== PIN1 – Peptidyl-prolyl cis-trans isomerase NIMA-interacting 1, Macaca fascicularis [Q4R383] ==

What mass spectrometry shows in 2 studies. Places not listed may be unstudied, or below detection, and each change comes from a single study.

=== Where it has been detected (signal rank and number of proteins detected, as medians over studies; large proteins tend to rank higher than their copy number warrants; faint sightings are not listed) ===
  cerebral cortex; rank 360 of 5300 (1 study)
  spinal cord; rank 360 of 5200 (1 study)

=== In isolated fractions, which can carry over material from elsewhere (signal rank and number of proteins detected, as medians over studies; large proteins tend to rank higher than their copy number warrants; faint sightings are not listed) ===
  cerebral cortex, synaptosomes; rank 500 of 7900 (1 study)